Proton channel OTOP3 (Otop3) in Mus musculus

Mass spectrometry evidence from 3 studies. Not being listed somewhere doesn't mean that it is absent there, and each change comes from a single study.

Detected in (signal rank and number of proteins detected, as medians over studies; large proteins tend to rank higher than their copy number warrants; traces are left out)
- stomach; rank 5000 of 7700 (2 studies, 4600 to 5300)

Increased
- 4 weeks vs 1 week of age — brain of C57BL/6J mice — 2.2× (n=9)

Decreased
- HCC recurrence vs no recurrence — distant normal liver tissue of mice with hepatocellular carcinoma — quantified only in Non-recurrent (n=7)